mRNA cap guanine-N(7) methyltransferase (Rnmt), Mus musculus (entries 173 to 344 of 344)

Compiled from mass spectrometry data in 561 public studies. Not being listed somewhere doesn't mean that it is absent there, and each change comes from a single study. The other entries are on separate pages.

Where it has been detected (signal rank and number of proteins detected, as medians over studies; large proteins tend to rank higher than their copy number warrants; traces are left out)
  diaphragm: rank 2200 of 6100 (1 study)
  Hoxb8-derived neutrophils: rank 1800 of 3900 (1 study)
  primary myoblasts: rank 2000 of 5000 (2 studies, 1500 to 2500)
  Hoxb8-derived macrophages: rank 2000 of 5100 (2 studies, 1300 to 2800)
  full-grown oocytes: rank 1800 of 3800 (2 studies, 1600 to 1900)
  liver sinusoidal endothelial cells: rank 2300 of 6500 (1 study)
  cortical GFP-negative cells: rank 1800 of 3900 (2 studies, 1600 to 2000)
  bone marrow neutrophils: rank 1800 of 3800 (2 studies, 1600 to 2000)
  jejunum: rank 2400 of 6700 (2 studies, 2100 to 2600)
  bone marrow monocytes: rank 1900 of 4100 (1 study)
  4-cell embryo: rank 1800 of 3600 (2 studies, 1300 to 2300)
  cardiac outflow tract: rank 2400 of 6200 (1 study)
  γδT17 cells: rank 2300 of 6100 (1 study)
  blood basophils: rank 1800 of 3700 (1 study)
  splenic red pulp macrophages: rank 2400 of 6400 (1 study)
  oocytes and preimplantation embryos: rank 1500 of 2600 (1 study)
  pelvis: rank 2400 of 6100 (1 study)
  striatum: rank 2300 of 5700 (7 studies, 1100 to 3800)
  MPC3 cells: rank 1500 of 2500 (1 study)
  lung tumor-derived cells: rank 1400 of 2000 (1 study)
  cardiac endothelial cells: rank 1400 of 2100 (1 study)
  cortico-hippocampal neurons: rank 1900 of 3800 (1 study)
  stomach: rank 2800 of 7700 (3 studies, 2300 to 3400)
  hepatocytes: rank 2600 of 6600 (3 studies, 2100 to 2700)
  olfactory bulb: rank 1900 of 3600 (3 studies, 1500 to 3500)
  liver endothelial cells: rank 2000 of 4100 (1 study)
  B16 cells: rank 2400 of 5600 (1 study)
  calvaria: rank 2200 of 4600 (1 study)
  macrophages: rank 2400 of 5500 (2 studies, 2100 to 2700)
  bone marrow-derived dendritic cells: rank 1900 of 3200 (1 study)
  Paneth cells (Mus musculus with Salmonella enterica): rank 2200 of 4600 (1 study)
  synovial fluid cells: rank 1900 of 3100 (1 study)
  pancreas: rank 2900 of 7400 (2 studies, 2800 to 3000)
  testis: rank 2700 of 6600 (6 studies, 1300 to 2900)
  osteoclasts: rank 2000 of 3400 (1 study)
  colon epithelium (Mus musculus with Citrobacter rodentium): rank 2700 of 6300 (1 study)
  Paneth cells: rank 2300 of 4600 (1 study)
  NCU10K cells: rank 2100 of 3600 (1 study)
  visceral adipose tissue: rank 3200 of 8700 (1 study)
  gonadal adipose tissue: rank 2800 of 6400 (1 study)
  muscle: rank 2000 of 3500 (2 studies, 1900 to 2200)
  glomerular endothelial cells: rank 2200 of 4000 (1 study)
  lung: rank 2800 of 6300 (13 studies, middle half 2000 to 3100)
  distal colon: rank 2700 of 6000 (1 study)
  proximal colon: rank 2700 of 5900 (1 study)
  bone marrow inflammatory monocytes: rank 2900 of 6700 (1 study)
  lens: rank 2000 of 3200 (1 study)
  intestine: rank 3200 of 7800 (2 studies, 2800 to 3500)
  subcutaneous adipose tissue: rank 3300 of 8700 (1 study)
  Pfa1 embryonic fibroblasts: rank 1900 of 2800 (1 study)
  intestinal crypts: rank 2400 of 4100 (1 study)
  GT1-7 cells: rank 2300 of 3700 (1 study)
  small intestine epithelium: rank 2400 of 4200 (2 studies, 2300 to 2500)
  dentate gyrus: rank 2600 of 4700 (1 study)
  small intestine: rank 2900 of 6000 (2 studies, 2400 to 3400)
  liver: rank 2800 of 5600 (53 studies, middle half 2300 to 3100)
  frontal cortex: rank 2800 of 5400 (2 studies, 2000 to 3500)
  glomerulus: rank 3000 of 6300 (3 studies, 2800 to 3600)
  primary hepatocytes: rank 2600 of 4900 (2 studies, 2500 to 2800)
  colon: rank 2500 of 4400 (8 studies, middle half 2200 to 2800)
  alveolar type 2 cells: rank 2300 of 3700 (1 study)
  ileum: rank 3000 of 6100 (1 study)
  skeletal muscle: rank 2600 of 4600 (5 studies, 1800 to 3500)
  spinal cord: rank 2300 of 3500 (3 studies, 2200 to 3400)
  activated CD4+ T cells: rank 2700 of 4800 (1 study)
  alveolar macrophages: rank 2400 of 4000 (1 study)
  heart left ventricle: rank 2500 of 4000 (2 studies, 1700 to 3200)
  kidney tubules: rank 3000 of 6100 (2 studies, 2900 to 3200)
  cortical astrocytes: rank 3200 of 6500 (1 study)
  right atrium: rank 2900 of 5500 (2 studies, 2600 to 3200)
  calvarial osteoblasts: rank 2700 of 4800 (1 study)
  subcutaneous white adipose tissue: rank 3300 of 7100 (2 studies, 2800 to 3800)
  intestinal epithelial cells: rank 3400 of 7300 (1 study)
  heart: rank 2800 of 4900 (7 studies, 1700 to 4000)
  bEnd.3 cells: rank 3000 of 5300 (2 studies, 2500 to 3400)
  adipose tissue: rank 3300 of 6500 (1 study)
  cecum: rank 2700 of 4200 (1 study)
  epididymal white adipose tissue: rank 3200 of 6100 (2 studies, 2500 to 3900)
  left atrium: rank 3000 of 5300 (2 studies, 2700 to 3300)
  induced regulatory T cells: rank 2600 of 3800 (1 study)
  submandibular gland: rank 2500 of 3600 (1 study)
  quadriceps muscle: rank 2700 of 4000 (1 study)
  kidney: rank 3200 of 5900 (16 studies, middle half 2500 to 3500)
  sublingual gland: rank 2700 of 3900 (1 study)
  thoracic aorta: rank 3900 of 7900 (1 study)
  colon (Mus musculus with Citrobacter rodentium): rank 3000 of 4700 (1 study)
  soleus muscle: rank 3100 of 4900 (2 studies, 2800 to 3400)
  left ventricle: rank 3200 of 4900 (1 study)
  brown adipose tissue: rank 3500 of 6000 (4 studies, 2400 to 4000)
  gonadal white adipocytes: rank 4000 of 7600 (1 study)
  right ventricle: rank 3300 of 4900 (2 studies, 3100 to 3400)
  aorta: rank 3300 of 4800 (1 study)
  sciatic nerve: rank 4100 of 7100 (2 studies)

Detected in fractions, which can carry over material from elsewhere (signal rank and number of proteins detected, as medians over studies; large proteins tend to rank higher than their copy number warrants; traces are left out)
  cerebral cortex, cytosol: rank 650 of 8200 (1 study)
  bone marrow, cytoplasm: rank 640 of 7300 (1 study)
  hippocampus, cytosol: rank 750 of 7800 (1 study)
  embryonic stem cells, chromatin: rank 580 of 3400 (4 studies, 380 to 630)
  early differentiated embryonic stem cells, chromatin: rank 760 of 4200 (1 study)
  epiblast stem cells, chromatin: rank 760 of 4000 (1 study)
  RAW264.7 cells, phagosomes: rank 660 of 2800 (1 study)
  induced regulatory T cells, cell surface: rank 650 of 2400 (1 study)
  retina outer nuclear layer, outer nuclear layer: rank 800 of 3200 (1 study)
  stem cells, chromatin: rank 960 of 4600 (1 study)
  frontal cortex, synaptosomes: rank 830 of 3000 (1 study)
  iKras PDAC cells, RNA-bound proteins (OOPS interface): rank 780 of 2600 (1 study)
  T-cell blasts, T-cell immunological synaptosomes: rank 880 of 3300 (1 study)
  mesothelial cells, cytosol: rank 1000 of 4200 (1 study)
  embryonic stem cells, cytosol: rank 930 of 3300 (1 study)
  cortical neuron soma, soma: rank 1300 of 5800 (1 study)
  C2C12 cells, cytoplasm: rank 1400 of 6900 (1 study)
  hippocampus, synaptosomes: rank 1600 of 6600 (2 studies, 820 to 2300)
  bone marrow, membranes: rank 2300 of 8500 (1 study)
  brain microvessels, microvascular fragments: rank 2500 of 9100 (1 study)

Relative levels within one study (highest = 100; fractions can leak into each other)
  brain 100, liver 50, kidney 35
  thymus 100, spleen 74
  blastocyst 100, morula 70, 8-cell embryo 58, MII oocytes 54, down to late 2-cell embryo 48
  microglia 100, BV-2 cells 49, cultured microglia 31
  brain 100, liver 48, kidney 38
  brain 100, spleen 50, bone marrow 50, liver 45, down to small intestine 22
  dorsal root ganglion 100, paw skin 62, dorsal spinal cord 61, sciatic nerve 18
  fractions of 4T1 cells: small extracellular vesicles 100, large extracellular vesicles 83, 2800 g pellet 64, blebbisomes 20

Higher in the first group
  trametinib plus nintedanib (3 days) vs untreated [secreted proteins in concentrated culture supernatant of mouse 9091 pancreatic cancer cells]: 1.7x (n=3)
  blastocyst vs full-grown oocyte [blastocysts from C57BL/6J female x PWK/PhJ male mice, cultured in vitro from 8-cell embryos vs full-grown oocytes of C57BL/6J female mice]: 3.8x (n=2)
  day 3 vs day 0 of reprogramming, wild-type [mouse embryonic fibroblasts and early iPSC colonies during reprogramming with Yamanaka factors]: 1.8x (n=3)
  2iL to serum/LIF for 7 days vs 2iL [mouse E14Tg2a embryonic stem cells]: 1.5x (n=3)
  medium from Atg7 knockout adipocytes vs medium from wild type adipocytes, both on high-fat diet [medium conditioned for 24 h by gonadal white adipose tissue adipocytes from high-fat-diet-fed mice]: 1.8x (n=4)
  Rbm20 P635L knock-in vs wild type [NP-40 soluble fraction of left ventricles of 14-17 week old mice]: 1.4x (n=6)
  Rbm20 R636Q knock-in vs wild type [NP-40 soluble fraction of left ventricles of 14-17 week old mice]: 1.4x (n=6)
  hymeglusin vs untreated control [mouse small intestinal organoids grown in culture]: 3.9x (n=3)
  Ndufs4 knockout vs non-targeting control [allograft tumors of mouse melanoma cells grown in C57BL/6 mice]: 1.4x (n=4)
  24 h 2D culture of primary hepatocytes vs whole liver [primary hepatocytes isolated from liver of adult male C57BL/6NTac mice and 2D-cultured vs liver of adult male C57BL/6NTac mice]: 2.1x (n=8)

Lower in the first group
  anti-CD40 + IL-4 (40 h) vs naive [B cells purified from lymph nodes of adult C57BL/6 mice]: 1.6x (n=3)
  Compound 27 Elovl1 inhibitor (5 days) vs vehicle [cytoplasmic fraction of bone marrow cells from INR leukemic mice co-cultured with bone marrow endothelial cells]: 1.6x (n=3)
  CRM12 C. rodentium-attached cells (6 dpi) vs uninfected [EpCAM+ colonic epithelial cells sorted from distal colon of C57BL/6 mice]: 1.4x (n=3)
  high-fat diet-induced obesity vs chow-fed control [inguinal white adipose tissue of adult male C57BL/6J mice]: 1.7x (n=5)
  4 weeks vs 1 week of age [kidney of C57BL/6J mice]: 1.6x (n=10)
  Slc6a6 (TauT) knockout vs wild type [Lin-negative leukemia stem cells sorted from spleens of leukemic mice]: 1.6x (n=5)
  IL-4 and IL-33 vs untreated [cultured primary mouse mast cells]: 1.8x (n=4)
  IgE, IL-4 and IL-33 vs untreated [cultured primary mouse mast cells]: 1.9x (n=4)
  valinomycin vs vehicle [mouse NIH-3T3 fibroblasts]: 1.6x (n=3)
  cycloheximide vs control [mouse NIH/3T3 fibroblasts]: 1.7x (n=4)
  postnatal day 5 vs day 2 [oocytes isolated from mouse ovaries]: 2.1x (n=6)
  IFN-γ activation vs resting [phagosomes isolated from RAW264.7 mouse macrophages]: 2.3x (n=3)

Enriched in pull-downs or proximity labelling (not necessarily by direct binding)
  Camk2a-TurboID neuron pull-down vs no-TurboID control pull-down [streptavidin pull-downs from cortex of adult mice]: 3.2x (n=3)
  5' cap ssRNA vs 5' hydroxyl ssRNA [nucleic acid affinity pull-downs from lysates of mouse RAW 264.7 macrophages]: quantified only in ssRNA-CAP (n=4)
  5' cap0 ssRNA vs 5' hydroxyl ssRNA [nucleic acid affinity pull-downs from lysates of mouse RAW 264.7 macrophages]: quantified only in ssRNA-CAP0 (n=4)
  5' cap1 ssRNA vs 5' hydroxyl ssRNA [nucleic acid affinity pull-downs from lysates of mouse RAW 264.7 macrophages]: quantified only in ssRNA-CAP1 (n=4)

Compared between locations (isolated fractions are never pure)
  isolated brain endothelial cells vs full brain tissue [Mus musculus]: 1.9x lower (n=4)
  dorsal spinal cord vs dorsal root ganglia [Mus musculus]: 1.6x lower (n=6)
  kidney vs brain [Mus musculus]: 2.9x lower (n=2)
  kidney vs brain [Mus musculus]: 2.7x lower (n=2)
  liver vs brain [Mus musculus]: 2x lower (n=2)
  liver vs brain [Mus musculus]: 2.1x lower (n=2)
  mesangial cells vs endothelial cells [Mus musculus]: 1.7x lower (n=5)
  podocytes vs endothelial cells [Mus musculus]: 1.5x lower (n=5)
  outer nuclear layer vs photoreceptor segments, in control mice [Mus musculus]: 6.8x higher (n=6)
  TIS vs parental cell lysate [Mus musculus T-cell blasts]: 3x higher (n=3)

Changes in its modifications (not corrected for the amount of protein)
  S100 phosphorylation (Q9D0L8): JAK2 V617F vs wild-type JAK2, both untreated [mouse Ba/F3 pro-B cells expressing JAK2]: 1.8x lower (n=4)
  S100 phosphorylation (Q9D0L8): Ybx1 shRNA knockdown vs non-targeting shRNA [mouse Ba/F3 pro-B cells expressing JAK2 V617F]: 2.1x lower (n=4)
  S100 phosphorylation (Q9D0L8): 9 µM SP600125 (24 h) vs vehicle [immortalised PER2::LUC mouse embryonic fibroblasts]: 3.3x lower (n=4)
  S100 phosphorylation (UID55118): 1 Gy X-rays vs unirradiated, 5 min after irradiation [mouse IB10 embryonic stem cells]: 1.7x higher (n=6)
  S100 phosphorylation (Q9D0L8): high KCl (56 mM, 5 min) vs low KCl (5.6 mM, 5 min) [cultured hippocampal neurons from mouse embryos (DIV21)]: 1.4x higher (n=4)
  S100 phosphorylation (Q9D0L8): 32 °C vs 37 °C, both in 350 mOsm/l medium [quiescent primary lung fibroblasts from mice, grown to confluence in culture]: 1.9x lower (n=2)
  S100 phosphorylation (Q9D0L8): day 3 vs day 1 after plating, wild-type Erk1 [mouse NIH3T3 cell clones stably expressing human Erk1]: 1.7x lower (n=3)
  S11 phosphorylation (Q9D0L8): EPO vs untreated, wild-type JAK2 [mouse Ba/F3 pro-B cells expressing JAK2]: 1.6x lower (n=4)
  S11 phosphorylation (Q9D0L8): ruxolitinib and EPO vs EPO alone, wild-type JAK2 [mouse Ba/F3 pro-B cells expressing JAK2]: 2.6x higher (n=4)
  S15 phosphorylation (Q9D0L8): ruxolitinib and EPO vs EPO alone, wild-type JAK2 [mouse Ba/F3 pro-B cells expressing JAK2]: 1.6x higher (n=4)
  S64 phosphorylation (Q9D0L8): Ybx1 shRNA knockdown vs non-targeting shRNA [mouse Ba/F3 pro-B cells expressing JAK2 V617F]: 1.7x lower (n=4)
  S64 phosphorylation (Q9D0L8): 32 °C vs 37 °C, both in 350 mOsm/l medium [quiescent primary lung fibroblasts from mice, grown to confluence in culture]: 1.3x higher (n=2)
  S64 phosphorylation (Q9D0L8): day 3 vs day 1 after plating, wild-type Erk1 [mouse NIH3T3 cell clones stably expressing human Erk1]: 2.2x lower (n=3)
  S82 phosphorylation (Q9D0L8): 32 °C vs 37 °C, both in 350 mOsm/l medium [quiescent primary lung fibroblasts from mice, grown to confluence in culture]: 1.4x lower (n=2)
  T34 phosphorylation (Q9D0L8): Ybx1 shRNA knockdown vs non-targeting shRNA [mouse Ba/F3 pro-B cells expressing JAK2 V617F]: 1.5x lower (n=4)